NRXN1 Neurexin 1 in Macaca fascicularis

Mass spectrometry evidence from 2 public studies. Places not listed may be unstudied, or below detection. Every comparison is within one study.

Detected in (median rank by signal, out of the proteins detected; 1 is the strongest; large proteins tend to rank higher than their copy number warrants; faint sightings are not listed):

• cerebral cortex | rank 1200 of 5300 (1 study)
• spinal cord | rank 2700 of 5200 (1 study)

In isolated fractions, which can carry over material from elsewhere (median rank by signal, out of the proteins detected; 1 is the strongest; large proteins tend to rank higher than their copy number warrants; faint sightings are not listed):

• cerebral cortex, synaptosomes | rank 1300 of 7900 (1 study)